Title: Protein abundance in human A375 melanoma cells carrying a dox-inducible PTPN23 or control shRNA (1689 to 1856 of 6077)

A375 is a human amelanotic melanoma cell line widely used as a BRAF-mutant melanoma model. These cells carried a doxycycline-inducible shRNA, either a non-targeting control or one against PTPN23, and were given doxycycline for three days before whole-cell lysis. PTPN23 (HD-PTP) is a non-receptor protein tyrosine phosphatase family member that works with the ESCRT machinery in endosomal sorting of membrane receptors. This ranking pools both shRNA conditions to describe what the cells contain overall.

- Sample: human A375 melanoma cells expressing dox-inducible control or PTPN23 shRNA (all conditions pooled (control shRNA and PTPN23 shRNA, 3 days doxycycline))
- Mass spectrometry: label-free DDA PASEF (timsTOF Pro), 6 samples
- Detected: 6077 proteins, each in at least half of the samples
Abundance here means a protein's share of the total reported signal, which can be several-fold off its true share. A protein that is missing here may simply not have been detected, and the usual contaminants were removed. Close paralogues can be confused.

{"gene": "PNO1", "name": "RNA-binding protein PNO1", "amount (ppm)": 84}
{"gene": "UBTF", "name": "Nucleolar transcription factor 1", "amount (ppm)": 84}
{"gene": "SMC6", "name": "Structural maintenance of chromosomes protein 6", "amount (ppm)": 84}
{"gene": "NELFB", "name": "Negative elongation factor B", "amount (ppm)": 83}
{"gene": "CMAS", "name": "N-acylneuraminate cytidylyltransferase", "amount (ppm)": 83}
{"gene": "S100B", "name": "Protein S100-B", "amount (ppm)": 83}
{"gene": "ERH", "name": "Enhancer of rudimentary homolog", "amount (ppm)": 83}
{"gene": "GSTM3", "name": "Glutathione S-transferase Mu 3", "amount (ppm)": 83}
{"gene": "ARPC5", "name": "Actin-related protein 2/3 complex subunit 5", "amount (ppm)": 83}
{"gene": "RAD23A", "name": "UV excision repair protein RAD23 homolog A", "amount (ppm)": 83}
{"gene": "EIF4E", "name": "Eukaryotic translation initiation factor 4E", "amount (ppm)": 83}
{"gene": "EIF2B2", "name": "Translation initiation factor eIF2B subunit beta", "amount (ppm)": 83}
{"gene": "KIF4A", "name": "Chromosome-associated kinesin KIF4A", "amount (ppm)": 83}
{"gene": "LARP4", "name": "La-related protein 4", "amount (ppm)": 83}
{"gene": "POLR1C", "name": "DNA-directed RNA polymerases I and III subunit RPAC1", "amount (ppm)": 83}
{"gene": "HMGB2", "name": "High mobility group protein B2", "amount (ppm)": 83}
{"gene": "GSR", "name": "Glutathione reductase, mitochondrial", "amount (ppm)": 83}
{"gene": "MELTF", "name": "Melanotransferrin", "amount (ppm)": 83}
{"gene": "NAXE", "name": "NAD(P)H-hydrate epimerase", "amount (ppm)": 83}
{"gene": "NELFA", "name": "Negative elongation factor A", "amount (ppm)": 83}
{"gene": "ASPH", "name": "Aspartyl/asparaginyl beta-hydroxylase", "amount (ppm)": 82}
{"gene": "KPNA3", "name": "Importin subunit alpha-4", "amount (ppm)": 82}
{"gene": "RCN2", "name": "Reticulocalbin-2", "amount (ppm)": 82}
{"gene": "CTBP2", "name": "C-terminal-binding protein 2", "amount (ppm)": 82}
{"gene": "CD59", "name": "CD59 glycoprotein", "amount (ppm)": 82}
{"gene": "UROD", "name": "Uroporphyrinogen decarboxylase", "amount (ppm)": 82}
{"gene": "GNL1", "name": "Guanine nucleotide-binding protein-like 1", "amount (ppm)": 82}
{"gene": "SEC23A", "name": "Protein transport protein Sec23A", "amount (ppm)": 82}
{"gene": "PRPF40A", "name": "Pre-mRNA-processing factor 40 homolog A", "amount (ppm)": 82}
{"gene": "MIPEP", "name": "Mitochondrial intermediate peptidase", "amount (ppm)": 82}
{"gene": "ZBTB48", "name": "Zinc finger and BTB domain-containing protein 48", "amount (ppm)": 82}
{"gene": "NUP62", "name": "Nuclear pore glycoprotein p62", "amount (ppm)": 82}
{"gene": "TFIP11", "name": "Tuftelin-interacting protein 11", "amount (ppm)": 82}
{"gene": "NOC4L", "name": "Nucleolar complex protein 4 homolog", "amount (ppm)": 82}
{"gene": "EAPP", "name": "E2F-associated phosphoprotein", "amount (ppm)": 81}
{"gene": "FAF2", "name": "FAS-associated factor 2", "amount (ppm)": 81}
{"gene": "ILK", "name": "Scaffold protein ILK", "amount (ppm)": 81}
{"gene": "BPNT2", "name": "Golgi-resident adenosine 3',5'-bisphosphate 3'-phosphatase", "amount (ppm)": 81}
{"gene": "CLASP1", "name": "CLIP-associating protein 1", "amount (ppm)": 81}
{"gene": "MYDGF", "name": "Myeloid-derived growth factor", "amount (ppm)": 81}
{"gene": "ACP1", "name": "Low molecular weight phosphotyrosine protein phosphatase", "amount (ppm)": 81}
{"gene": "ACSL4", "name": "Long-chain-fatty-acid--CoA ligase 4", "amount (ppm)": 81}
{"gene": "SERPINB6", "name": "Serpin B6", "amount (ppm)": 81}
{"gene": "MT-CO2", "name": "Cytochrome c oxidase subunit 2", "amount (ppm)": 81}
{"gene": "MED17", "name": "Mediator of RNA polymerase II transcription subunit 17", "amount (ppm)": 81}
{"gene": "PWP2", "name": "Periodic tryptophan protein 2 homolog", "amount (ppm)": 81}
{"gene": "CALCOCO2", "name": "Calcium-binding and coiled-coil domain-containing protein 2", "amount (ppm)": 80}
{"gene": "SDHB", "name": "Succinate dehydrogenase [ubiquinone] iron-sulfur subunit, mitochondrial", "amount (ppm)": 80}
{"gene": "CDK8", "name": "Cyclin-dependent kinase 8", "amount (ppm)": 80}
{"gene": "BTAF1", "name": "TATA-binding protein-associated factor 172", "amount (ppm)": 80}
{"gene": "ASB6", "name": "Ankyrin repeat and SOCS box protein 6", "amount (ppm)": 80}
{"gene": "FAM98B", "name": "Protein FAM98B", "amount (ppm)": 80}
{"gene": "HOOK3", "name": "Protein Hook homolog 3", "amount (ppm)": 80}
{"gene": "NDUFAB1", "name": "Acyl carrier protein, mitochondrial", "amount (ppm)": 80}
{"gene": "TNPO2", "name": "Transportin-2", "amount (ppm)": 80}
{"gene": "IFT25", "name": "Intraflagellar transport protein 25 homolog", "amount (ppm)": 80}
{"gene": "MRPL45", "name": "Large ribosomal subunit protein mL45", "amount (ppm)": 80}
{"gene": "PFDN4", "name": "Prefoldin subunit 4", "amount (ppm)": 80}
{"gene": "EIF4G3", "name": "Eukaryotic translation initiation factor 4 gamma 3", "amount (ppm)": 80}
{"gene": "WDR6", "name": "tRNA (34-2'-O)-methyltransferase regulator WDR6", "amount (ppm)": 79}
{"gene": "STK24", "name": "Serine/threonine-protein kinase 24", "amount (ppm)": 79}
{"gene": "MCCC2", "name": "Methylcrotonoyl-CoA carboxylase beta chain, mitochondrial", "amount (ppm)": 79}
{"gene": "GPATCH4", "name": "G patch domain-containing protein 4", "amount (ppm)": 79}
{"gene": "PML", "name": "Protein PML", "amount (ppm)": 79}
{"gene": "ZCCHC9", "name": "Zinc finger CCHC domain-containing protein 9", "amount (ppm)": 79}
{"gene": "EXOSC7", "name": "Exosome complex component RRP42", "amount (ppm)": 79}
{"gene": "METAP1", "name": "Methionine aminopeptidase 1", "amount (ppm)": 79}
{"gene": "NDUFAF4", "name": "NADH dehydrogenase [ubiquinone] 1 alpha subcomplex assembly factor 4", "amount (ppm)": 79}
{"gene": "RIC8A", "name": "Chaperone Ric-8A", "amount (ppm)": 79}
{"gene": "EXOC7", "name": "Exocyst complex component 7", "amount (ppm)": 78}
{"gene": "GNS", "name": "N-acetylglucosamine-6-sulfatase", "amount (ppm)": 78}
{"gene": "DDX24", "name": "ATP-dependent RNA helicase DDX24", "amount (ppm)": 78}
{"gene": "THUMPD1", "name": "THUMP domain-containing protein 1", "amount (ppm)": 78}
{"gene": "ELP2", "name": "Elongator complex protein 2", "amount (ppm)": 78}
{"gene": "ESF1", "name": "ESF1 homolog", "amount (ppm)": 78}
{"gene": "ATP6V0D1", "name": "V-type proton ATPase subunit d 1", "amount (ppm)": 78}
{"gene": "GTF3C4", "name": "General transcription factor 3C polypeptide 4", "amount (ppm)": 78}
{"gene": "PDS5B", "name": "Sister chromatid cohesion protein PDS5 homolog B", "amount (ppm)": 78}
{"gene": "POR", "name": "NADPH--cytochrome P450 reductase", "amount (ppm)": 78}
{"gene": "HGH1", "name": "Protein HGH1 homolog", "amount (ppm)": 78}
{"gene": "ZC3H11A", "name": "Zinc finger CCCH domain-containing protein 11A", "amount (ppm)": 78}
{"gene": "ARL3", "name": "ADP-ribosylation factor-like protein 3", "amount (ppm)": 78}
{"gene": "ENOPH1", "name": "Enolase-phosphatase E1", "amount (ppm)": 78}
{"gene": "ZNRD2", "name": "Protein ZNRD2", "amount (ppm)": 78}
{"gene": "GTSF1", "name": "Gametocyte-specific factor 1", "amount (ppm)": 78}
{"gene": "LENG8", "name": "Leukocyte receptor cluster member 8", "amount (ppm)": 77}
{"gene": "SCAMP3", "name": "Secretory carrier-associated membrane protein 3", "amount (ppm)": 77}
{"gene": "PITPNA", "name": "Phosphatidylinositol transfer protein alpha isoform", "amount (ppm)": 77}
{"gene": "RBM26", "name": "RNA-binding protein 26", "amount (ppm)": 77}
{"gene": "TTN", "name": "Titin", "amount (ppm)": 77}
{"gene": "PPP1CC", "name": "Serine/threonine-protein phosphatase PP1-gamma catalytic subunit", "amount (ppm)": 77}
{"gene": "KANK2", "name": "KN motif and ankyrin repeat domain-containing protein 2", "amount (ppm)": 77}
{"gene": "CD151", "name": "CD151 antigen", "amount (ppm)": 77}
{"gene": "AKAP8", "name": "A-kinase anchor protein 8", "amount (ppm)": 77}
{"gene": "GTPBP6", "name": "Putative GTP-binding protein 6", "amount (ppm)": 77}
{"gene": "DPP9", "name": "Dipeptidyl peptidase 9", "amount (ppm)": 77}
{"gene": "PRRC2A", "name": "Protein PRRC2A", "amount (ppm)": 77}
{"gene": "KRR1", "name": "KRR1 small subunit processome component homolog", "amount (ppm)": 76}
{"gene": "PKN2", "name": "Serine/threonine-protein kinase N2", "amount (ppm)": 76}
{"gene": "SRSF11", "name": "Serine/arginine-rich splicing factor 11", "amount (ppm)": 76}
{"gene": "SIN3A", "name": "Paired amphipathic helix protein Sin3a", "amount (ppm)": 76}
{"gene": "PACSIN3", "name": "Protein kinase C and casein kinase substrate in neurons protein 3", "amount (ppm)": 76}
{"gene": "CD2BP2", "name": "CD2 antigen cytoplasmic tail-binding protein 2", "amount (ppm)": 76}
{"gene": "FIP1L1", "name": "Pre-mRNA 3'-end-processing factor FIP1", "amount (ppm)": 76}
{"gene": "RAI1", "name": "Retinoic acid-induced protein 1", "amount (ppm)": 76}
{"gene": "PPP1R12A", "name": "Protein phosphatase 1 regulatory subunit 12A", "amount (ppm)": 76}
{"gene": "RRP1", "name": "Ribosomal RNA processing protein 1 homolog A", "amount (ppm)": 76}
{"gene": "PACSIN2", "name": "Protein kinase C and casein kinase substrate in neurons protein 2", "amount (ppm)": 76}
{"gene": "ETHE1", "name": "Persulfide dioxygenase ETHE1, mitochondrial", "amount (ppm)": 76}
{"gene": "ZNF622", "name": "Cytoplasmic 60S subunit biogenesis factor ZNF622", "amount (ppm)": 76}
{"gene": "RRP15", "name": "RRP15-like protein", "amount (ppm)": 75}
{"gene": "NDUFS2", "name": "NADH dehydrogenase [ubiquinone] iron-sulfur protein 2, mitochondrial", "amount (ppm)": 75}
{"gene": "ATP6V1E1", "name": "V-type proton ATPase subunit E 1", "amount (ppm)": 75}
{"gene": "PPIE", "name": "Peptidyl-prolyl cis-trans isomerase E", "amount (ppm)": 75}
{"gene": "DNAJC11", "name": "DnaJ homolog subfamily C member 11", "amount (ppm)": 75}
{"gene": "PLRG1", "name": "Pleiotropic regulator 1", "amount (ppm)": 75}
{"gene": "ATXN10", "name": "Ataxin-10", "amount (ppm)": 75}
{"gene": "SURF4", "name": "Surfeit locus protein 4", "amount (ppm)": 75}
{"gene": "AK6", "name": "Adenylate kinase isoenzyme 6", "amount (ppm)": 75}
{"gene": "BRAT1", "name": "Integrator complex assembly factor BRAT1", "amount (ppm)": 75}
{"gene": "USP39", "name": "Ubiquitin carboxyl-terminal hydrolase 39", "amount (ppm)": 75}
{"gene": "SFXN3", "name": "Sideroflexin-3", "amount (ppm)": 74}
{"gene": "PAPOLA", "name": "Poly(A) polymerase alpha", "amount (ppm)": 74}
{"gene": "LAS1L", "name": "Ribosomal biogenesis protein LAS1L", "amount (ppm)": 74}
{"gene": "PPWD1", "name": "Peptidylprolyl isomerase domain and WD repeat-containing protein 1", "amount (ppm)": 74}
{"gene": "PBDC1", "name": "Protein PBDC1", "amount (ppm)": 74}
{"gene": "SUFU", "name": "Suppressor of fused homolog", "amount (ppm)": 74}
{"gene": "SUCLG1", "name": "Succinate--CoA ligase [ADP/GDP-forming] subunit alpha, mitochondrial", "amount (ppm)": 74}
{"gene": "ZNF598", "name": "E3 ubiquitin-protein ligase ZNF598", "amount (ppm)": 74}
{"gene": "SEC61B", "name": "Protein transport protein Sec61 subunit beta", "amount (ppm)": 74}
{"gene": "DDX10", "name": "Probable ATP-dependent RNA helicase DDX10", "amount (ppm)": 74}
{"gene": "CERS2", "name": "Ceramide synthase 2", "amount (ppm)": 74}
{"gene": "GSTK1", "name": "Glutathione S-transferase kappa 1", "amount (ppm)": 74}
{"gene": "FAF1", "name": "FAS-associated factor 1", "amount (ppm)": 74}
{"gene": "METTL13", "name": "eEF1A lysine and N-terminal methyltransferase", "amount (ppm)": 74}
{"gene": "CALB2", "name": "Calretinin", "amount (ppm)": 74}
{"gene": "PTPN23", "name": "Tyrosine-protein phosphatase non-receptor type 23", "amount (ppm)": 74}
{"gene": "C11orf98", "name": "Uncharacterized protein C11orf98", "amount (ppm)": 74}
{"gene": "ARFIP1", "name": "Arfaptin-1", "amount (ppm)": 74}
{"gene": "TOR3A", "name": "Torsin-3A", "amount (ppm)": 74}
{"gene": "TXLNG", "name": "Gamma-taxilin", "amount (ppm)": 74}
{"gene": "RBBP5", "name": "Retinoblastoma-binding protein 5", "amount (ppm)": 74}
{"gene": "SPTBN2", "name": "Spectrin beta chain, non-erythrocytic 2", "amount (ppm)": 73}
{"gene": "DSP", "name": "Desmoplakin", "amount (ppm)": 73}
{"gene": "PDCD4", "name": "Programmed cell death protein 4", "amount (ppm)": 73}
{"gene": "SCRIB", "name": "Protein scribble homolog", "amount (ppm)": 73}
{"gene": "TPM2", "name": "Tropomyosin beta chain", "amount (ppm)": 73}
{"gene": "PHF5A", "name": "PHD finger-like domain-containing protein 5A", "amount (ppm)": 73}
{"gene": "HSPA14", "name": "Heat shock 70 kDa protein 14", "amount (ppm)": 73}
{"gene": "UTP11", "name": "Probable U3 small nucleolar RNA-associated protein 11", "amount (ppm)": 73}
{"gene": "GINS2", "name": "DNA replication complex GINS protein PSF2", "amount (ppm)": 73}
{"gene": "PTRHD1", "name": "Putative peptidyl-tRNA hydrolase PTRHD1", "amount (ppm)": 73}
{"gene": "ITPR3", "name": "Inositol 1,4,5-trisphosphate-gated calcium channel ITPR3", "amount (ppm)": 73}
{"gene": "SHCBP1", "name": "SHC SH2 domain-binding protein 1", "amount (ppm)": 73}
{"gene": "ALDH1B1", "name": "Aldehyde dehydrogenase X, mitochondrial", "amount (ppm)": 73}
{"gene": "HEXA", "name": "Beta-hexosaminidase subunit alpha", "amount (ppm)": 73}
{"gene": "TEX264", "name": "Testis-expressed protein 264", "amount (ppm)": 73}
{"gene": "PPP1R18", "name": "Phostensin", "amount (ppm)": 73}
{"gene": "ENAH", "name": "Protein enabled homolog", "amount (ppm)": 72}
{"gene": "SMARCD1", "name": "SWI/SNF-related matrix-associated actin-dependent regulator of chromatin subfamily D member 1", "amount (ppm)": 72}
{"gene": "ARL6IP1", "name": "ADP-ribosylation factor-like protein 6-interacting protein 1", "amount (ppm)": 72}
{"gene": "NUP153", "name": "Nuclear pore complex protein Nup153", "amount (ppm)": 72}
{"gene": "BLVRA", "name": "Biliverdin reductase A", "amount (ppm)": 72}
{"gene": "MRPL39", "name": "Large ribosomal subunit protein mL39", "amount (ppm)": 72}
{"gene": "DDX49", "name": "Probable ATP-dependent RNA helicase DDX49", "amount (ppm)": 72}
{"gene": "TOMM22", "name": "Mitochondrial import receptor subunit TOM22 homolog", "amount (ppm)": 72}
{"gene": "GIT1", "name": "ARF GTPase-activating protein GIT1", "amount (ppm)": 72}
{"gene": "RMDN1", "name": "Regulator of microtubule dynamics protein 1", "amount (ppm)": 72}